Title: Mus musculus Tbcc – Tubulin-specific chaperone C

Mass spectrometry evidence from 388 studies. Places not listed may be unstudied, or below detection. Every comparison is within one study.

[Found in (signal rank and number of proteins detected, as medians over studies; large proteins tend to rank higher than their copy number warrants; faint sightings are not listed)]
bone marrow-derived dendritic cells — rank 760 of 3200 (1 study)
round spermatids — rank 1300 of 6100 (2 studies, 1200 to 1300)
testis — rank 1600 of 5500 (8 studies, middle half 1400 to 2100)
intestinal crypts — rank 1400 of 4100 (1 study)
neocortex — rank 1600 of 5100 (1 study)
MII oocytes — rank 1600 of 5200 (3 studies, 1600 to 2400)
late 2-cell embryo — rank 1600 of 5200 (2 studies, 1300 to 2000)
reticulocytes — rank 1100 of 2500 (1 study)
cortex — rank 1900 of 6700 (1 study)
mast cells — rank 1900 of 6600 (1 study)
mini-oocytes — rank 1800 of 6000 (1 study)
full-grown oocytes — rank 1400 of 3800 (2 studies)
activated CD4+ T cells — rank 1600 of 4600 (2 studies, 1200 to 2000)
visceral adipose tissue — rank 1900 of 6300 (2 studies, 1100 to 2600)
lens fiber cells — rank 1100 of 2300 (1 study)
thalamus — rank 2200 of 8800 (1 study)
oocytes — rank 1400 of 3600 (4 studies, 700 to 2300)
tenocytes — rank 1900 of 6200 (1 study)
primary myoblasts — rank 1900 of 6000 (1 study)
subcutaneous adipose tissue — rank 1900 of 6200 (2 studies, 1200 to 2600)
pancreatic epithelial cells — rank 1800 of 5400 (1 study)
muscle stem cells — rank 2100 of 6900 (1 study)
late 1-cell embryo — rank 1800 of 5200 (2 studies, 1500 to 2200)
Paneth cells (Mus musculus with Salmonella enterica) — rank 1800 of 4600 (1 study)
Paneth cells — rank 1800 of 4600 (1 study)
cardiac outflow tract — rank 2100 of 6200 (1 study)
lung tumor — rank 2000 of 5500 (1 study)
nucleus accumbens — rank 2000 of 5400 (1 study)
BMA3.1A7 cells — rank 2000 of 5500 (1 study)
naive CD4+ T cells — rank 1800 of 4200 (2 studies, 1100 to 2400)
morula — rank 1800 of 4300 (2 studies, 1600 to 2000)
dorsal root ganglion — rank 2600 of 8800 (2 studies, 1600 to 3600)
quadriceps muscle — rank 1700 of 4000 (1 study)
cancer-associated fibroblasts — rank 2100 of 5500 (1 study)
neural retina — rank 2200 of 6200 (2 studies, 1900 to 2500)
inhibitory forebrain neurons — rank 1700 of 3800 (1 study)
retina — rank 1900 of 4500 (9 studies, middle half 1200 to 2300)
sciatic nerve — rank 2300 of 6400 (5 studies, 1400 to 3600)
pancreatic cancer cells — rank 2400 of 7100 (1 study)
bone marrow-derived macrophages — rank 2300 of 6200 (7 studies, 1800 to 3000)
B16 cells — rank 2200 of 5600 (1 study)
spermatogonia — rank 2200 of 5900 (2 studies, 1700 to 2800)
embryonic fibroblasts — rank 2300 of 6500 (18 studies, middle half 2100 to 3000)
spleen B cells — rank 2200 of 5900 (2 studies, 1800 to 2700)
hypothalamus — rank 2300 of 6300 (5 studies, 1400 to 3800)
1-cell embryo — rank 1500 of 2500 (1 study)
embryonic cerebral cortex — rank 2300 of 6200 (2 studies, 1700 to 3000)
intestine — rank 2600 of 7600 (3 studies, 2200 to 3700)
spinal cord — rank 2200 of 5400 (2 studies, 2100 to 2300)
BV-2 cells — rank 2500 of 7100 (2 studies, 1400 to 3600)
glomerulus — rank 2600 of 7400 (2 studies, 2000 to 3100)
embryo — rank 2200 of 5400 (2 studies, 1500 to 2900)
astrocytes — rank 2300 of 5500 (1 study)
diaphragm — rank 2400 of 6100 (1 study)
kidney glomerulus — rank 2900 of 8800 (1 study)
corpus callosum — rank 2200 of 5100 (2 studies, 1800 to 2600)
NCU10K cells — rank 1900 of 3600 (1 study)
C2C12 myotubes — rank 1900 of 3800 (3 studies, 1700 to 4700)
activated B cells — rank 2700 of 7800 (2 studies, 2400 to 3100)
subcutaneous white adipose tissue — rank 2600 of 6900 (2 studies, 2400 to 2800)
neural stem cells — rank 2500 of 6200 (2 studies, 2200 to 2800)
forebrain — rank 2800 of 7600 (1 study)
bEnd.3 cells — rank 2300 of 5300 (2 studies, 2200 to 2400)
blastocyst — rank 2200 of 4400 (3 studies, 1800 to 2900)
colon — rank 2900 of 8200 (4 studies, 2000 to 3500)
dentate gyrus — rank 2000 of 3800 (2 studies, 1600 to 2400)
nucleus pulposus — rank 2100 of 4300 (1 study)
spinal cord macrophages — rank 3000 of 8400 (1 study)
tail tendon — rank 1600 of 2300 (1 study)
cerebral cortex — rank 2700 of 6700 (6 studies, 2100 to 3100)
C2C12 cells — rank 2600 of 6100 (2 studies, 2100 to 3100)
B16-F10 cells — rank 2900 of 7400 (1 study)
RAW264.7 cells — rank 2400 of 5300 (3 studies, 2000 to 2900)
mammary tumor cells — rank 1800 of 2800 (2 studies, 1700 to 1800)
NIH-3T3 cells — rank 2300 of 4900 (7 studies, 1400 to 3200)
hippocampus — rank 2500 of 5500 (19 studies, middle half 2200 to 3000)
epididymal white adipose tissue — rank 2700 of 6200 (3 studies, 2200 to 3200)
Th2 cells — rank 2900 of 7200 (1 study)
LLC cells — rank 2500 of 5500 (1 study)
thymus — rank 3100 of 7900 (2 studies, 2300 to 3900)
Purkinje cells — rank 1800 of 2600 (1 study)
cortical neurons — rank 2700 of 6000 (5 studies, 1700 to 3200)
bone marrow pro/pre-B cells — rank 2300 of 4200 (1 study)
calvarial osteoblasts — rank 2500 of 4800 (1 study)
preCFU-E bone marrow progenitors — rank 2400 of 4400 (1 study)
B cells — rank 2900 of 6800 (2 studies, 2600 to 3200)
retinal progenitor cells — rank 2400 of 4700 (1 study)
ovary — rank 3000 of 6900 (2 studies, 2000 to 3900)
MH22a cells — rank 2800 of 6300 (1 study)
somites — rank 3100 of 7500 (1 study)
preMegE bone marrow progenitors — rank 2300 of 4200 (1 study)
brain — rank 2800 of 6000 (25 studies, middle half 2300 to 3200)
blood progenitor cells — rank 3300 of 8300 (1 study)
J774A.1 cells — rank 2800 of 5900 (1 study)
spleen — rank 3200 of 7800 (8 studies, middle half 2900 to 3900)
anterior presomitic mesoderm — rank 3200 of 7500 (1 study)
fibroblasts — rank 2900 of 6400 (2 studies, 2800 to 3000)
pericytes — rank 2600 of 5000 (1 study)
ventral tegmental area — rank 2100 of 3200 (1 study)
embryonic stem cells — rank 2700 of 5300 (20 studies, middle half 2300 to 3000)
liver sinusoidal endothelial cells — rank 3000 of 6500 (1 study)
lens — rank 2100 of 3200 (1 study)
lung — rank 3100 of 6800 (10 studies, middle half 2600 to 3600)
pancreatic cancer organoids — rank 2700 of 5100 (1 study)
cerebellum — rank 3000 of 6500 (4 studies, 2400 to 3300)
left atrium — rank 2700 of 5300 (2 studies, 2000 to 3400)
embryo head — rank 3200 of 7400 (1 study)
CGR8 cells — rank 2900 of 6000 (1 study)
blood basophils — rank 2300 of 3700 (1 study)
prefrontal cortex — rank 2800 of 5600 (4 studies, 2400 to 3300)
jejunum — rank 3100 of 6700 (2 studies, 2500 to 3700)
thoracic aorta — rank 3400 of 7900 (1 study)
right atrium — rank 2800 of 5500 (2 studies, 2200 to 3400)
heart — rank 2500 of 4400 (11 studies, middle half 2300 to 3000)
ML-1 cells — rank 3200 of 7000 (1 study)
CD4+ T cells — rank 3300 of 7100 (6 studies, 2900 to 3800)
skin fibroblasts — rank 2800 of 5400 (1 study)
lymph node T cells — rank 3300 of 7000 (1 study)
hippocampal neurons — rank 3300 of 7300 (2 studies, 2300 to 4400)
induced regulatory T cells — rank 2400 of 3800 (1 study)
glomeruli — rank 3900 of 9700 (1 study)
MutuDC cells — rank 3100 of 6400 (1 study)
posterior presomitic mesoderm — rank 3400 of 7400 (1 study)
immortalized bone marrow-derived macrophages — rank 2800 of 5100 (3 studies, 2500 to 3300)
iKras PDAC cells — rank 2800 of 5100 (1 study)
femur — rank 3100 of 6200 (1 study)
T cells — rank 3300 of 6800 (2 studies, 3200 to 3400)
macrophages — rank 2900 of 5500 (2 studies, 2800 to 3100)
soleus muscle — rank 2800 of 5000 (3 studies, 2800 to 3200)
head — rank 3000 of 5800 (1 study)
skeletal muscle — rank 2900 of 5200 (4 studies, 2200 to 3800)
Th17 cells — rank 3100 of 6000 (1 study)
peritoneal macrophages — rank 3300 of 6800 (1 study)
left ventricle — rank 2800 of 4900 (4 studies, 2700 to 3400)
γδT17 cells — rank 3200 of 6100 (1 study)
cortical neurons (Mus musculus with West Nile virus) — rank 2800 of 4800 (1 study)
CD8+ T cells — rank 3400 of 6800 (9 studies, middle half 3000 to 3700)
aorta — rank 2800 of 4800 (1 study)
cytotoxic T cells — rank 3300 of 6600 (5 studies, 2200 to 3500)
primary neurons — rank 4000 of 9200 (1 study)
gonadal white adipocytes — rank 3600 of 7600 (1 study)
spermatocytes — rank 3500 of 7000 (1 study)
forearm bone — rank 3400 of 6400 (1 study)
neuroblastoma tumor — rank 3800 of 8200 (2 studies, 3500 to 4200)
right ventricle — rank 3000 of 5000 (2 studies, 2700 to 3400)
liver — rank 3300 of 5800 (38 studies, middle half 2500 to 3800)
IMG microglial cells — rank 3800 of 7700 (2 studies, 3500 to 4000)
stomach — rank 3800 of 8000 (2 studies, 3600 to 4100)
peritoneal exudate cells — rank 3000 of 4700 (1 study)
pancreatic islets — rank 3700 of 7200 (4 studies, 2600 to 5200)
brown adipose tissue — rank 3400 of 6100 (3 studies, 2900 to 3900)
striatum — rank 3300 of 5700 (7 studies, 2300 to 4400)
E0771 cells — rank 3400 of 6000 (1 study)
pelvis — rank 3400 of 6100 (1 study)
hepatoma cells — rank 4100 of 8600 (1 study)
podocytes — rank 3800 of 7400 (1 study)
cultured microglia — rank 3700 of 7000 (1 study)
mIMCD3 cells — rank 3300 of 5400 (1 study)
Pfa1 cells — rank 2800 of 4100 (1 study)
Hoxb8 progenitor cells — rank 3100 of 4800 (1 study)
pancreas — rank 3900 of 7400 (2 studies, 3700 to 4100)
gastruloids — rank 3400 of 5500 (1 study)
AML cells — rank 3500 of 5600 (1 study)
kidney — rank 4100 of 7700 (6 studies, 2100 to 4900)
marginal zone B cells — rank 3300 of 4900 (1 study)
peritoneal mast cells — rank 3200 of 4700 (1 study)
splenic marginal zone B cells — rank 3300 of 4900 (1 study)
heart left ventricle — rank 3300 of 5100 (1 study)
Ba/F3 cells — rank 3500 of 5700 (1 study)
microglia — rank 3700 of 6300 (7 studies, 2300 to 4700)
Hepa 1-6 cells — rank 4200 of 7800 (1 study)
spinal cord stem cell cultures — rank 3300 of 4900 (1 study)
gonadal adipose tissue — rank 3800 of 6400 (1 study)
adipose tissue — rank 3900 of 6500 (1 study)
midbrain — rank 3500 of 5100 (1 study)
MIN6 cells — rank 4500 of 8300 (1 study)
paw skin — rank 4200 of 6900 (2 studies, 3900 to 4500)
bone marrow — rank 4400 of 7600 (2 studies, 3600 to 5300)
splenic red pulp macrophages — rank 4100 of 6400 (1 study)
AML12 cells — rank 3900 of 5800 (2 studies, 2800 to 5000)
brain endothelial cells — rank 4400 of 7200 (1 study)
colon epithelial cells — rank 4500 of 7700 (1 study)
pluripotent stem cells — rank 4400 of 7000 (1 study)
Neuro-2a cells — rank 4500 of 7200 (2 studies, 4100 to 4800)
hepatocytes — rank 4700 of 7700 (2 studies, 4500 to 4900)
small intestine — rank 4500 of 6900 (1 study)
lung fibroblasts — rank 4700 of 7100 (1 study)
large intestine — rank 4800 of 7300 (1 study)
mammary xenograft tumor (Homo sapiens with Mus musculus) — rank 5500 of 8100 (1 study)

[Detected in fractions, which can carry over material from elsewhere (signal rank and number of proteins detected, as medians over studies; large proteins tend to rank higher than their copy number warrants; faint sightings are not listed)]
hepatic stellate cells, cytosol — rank 810 of 3100 (1 study)
bone marrow, cytoplasm — rank 2000 of 7300 (1 study)

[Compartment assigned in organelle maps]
cytoplasm — liver

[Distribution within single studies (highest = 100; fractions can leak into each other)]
late 2-cell embryo 100, 4-cell embryo 87, morula 74, late 1-cell embryo 73, down to blastocyst 31
sciatic nerve 100, dorsal spinal cord 37, dorsal root ganglion 33, paw skin 26
fractions of neural stem cells: cytosol 100, whole 92, nucleus 19

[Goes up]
distal colon of mice; treated vs untreated: 1.6x (n=8)
immortalized mouse embryonic fibroblasts; Lonp1 siRNA knockdown vs non-targeting siRNA, both in Clpp knockout cells: quantified only in CLPP KO + LONP1 KD (n=3)
hearts of 26-day-old Bud23 fl/fl mice; Bud23 knockout (Mck-Cre) vs Cre-negative littermate control: quantified only in Bud23 knockout (n=3)
inguinal white adipose tissue of adult male C57BL/6J mice; high-fat diet-induced obesity vs chow-fed control: 2.1x (n=5)
cytoplasmic fraction of livers from 3-month-old C57BL/6 mice; hepatocyte-specific Atg7 knockout vs control: 1.7x
oocytes isolated from mouse ovaries; postnatal day 15 vs day 10: 1.9x (n=6)

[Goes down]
splenic CD23+ B cells from mice, purified and stimulated in vitro; TLR9 ligand added vs none, in wild-type B cells stimulated with anti-IgM and anti-CD40: 1.6x (n=4)
splenic CD23+ B cells from mice, purified and stimulated in vitro; TLR9 ligand added vs none, in Rock1 knockout B cells stimulated with anti-IgM and anti-CD40: 1.6x (n=4)
blastocysts from C57BL/6J female x PWK/PhJ male mice, cultured in vitro from 8-cell embryos vs full-grown oocytes of C57BL/6J female mice; blastocyst vs full-grown oocyte: 1.9x (n=2)
brown adipose tissue of adult male C57BL/6J mice; diet-induced obesity (high-fat diet) vs normal chow control: quantified only in chow control (n=6)
primary CD4+ T cells from mice transduced with an empty vector; CD3/CD28 activation for 48 h vs non-stimulated, empty vector: 1.7x (n=4)
mouse embryonic fibroblasts and early iPSC colonies during reprogramming with Yamanaka factors; CYLD-deficient vs wild-type, day 3 of reprogramming: 1.9x (n=3)
mouse embryonic fibroblasts and early iPSC colonies during reprogramming with Yamanaka factors; CYLD-deficient vs wild-type, day 4 of reprogramming: 2.6x (n=3)
immortalized mouse embryonic fibroblasts; Clpp knockout vs control, both with non-targeting siRNA: quantified only in control (n=3)
neutrophils differentiated from mouse Hoxb8 cells for 4 days vs mouse Hoxb8 cell-derived progenitors, before differentiation; day 4 neutrophils vs day 0 progenitors, control cells: 1.6x (n=3)
liver of mice; high-fat diet vs low-fat diet: 1.5x (n=5)
mouse NIH-3T3 fibroblasts; valinomycin vs vehicle: 1.8x (n=3)
mouse NIH-3T3 fibroblasts; valinomycin with oleic acid vs valinomycin alone: 2.5x (n=3)
oocytes isolated from mouse ovaries; postnatal day 5 vs day 2: 1.7x (n=6)
mouse RAW264.7 macrophage cell line; IFN-γ and LPS (24 h) vs untreated: 2.2x (n=3, technical repeats)
phagosomes isolated from RAW264.7 mouse macrophages; IFN-γ activation vs resting: quantified only in resting (n=3)

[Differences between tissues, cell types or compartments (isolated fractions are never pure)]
Mus musculus; cerebellum vs frontal cortex: 2x lower (n=8)
Mus musculus; kidney vs brain: 1.5x lower (n=2)
Mus musculus nuclear extract; kidney vs liver, ZT4: 1.6x higher (n=3)
Mus musculus nuclear extract; kidney vs liver, ZT7: 2x higher (n=3)
Mus musculus; liver vs brain: 1.5x lower (n=2)
Mus musculus nuclear extract; lung vs liver, ZT7: 2x higher (n=3)
mouse neural stem cells; nucleus vs whole cell input: 4.6x lower (n=4)
mouse neural stem cells; nucleus vs cytosol: 5.3x lower (n=4)

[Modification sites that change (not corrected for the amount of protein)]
S17 phosphorylation (Q8VCN9): mouse 3T3-L1 adipocytes differentiated in culture; insulin (100 nM, 10 min) vs no insulin, in control cells: 4.9x higher (n=6)
S17 phosphorylation (Q8VCN9): mouse 3T3-L1 adipocytes differentiated in culture; antimycin A vs untreated, both insulin-stimulated: 1.9x lower (n=4)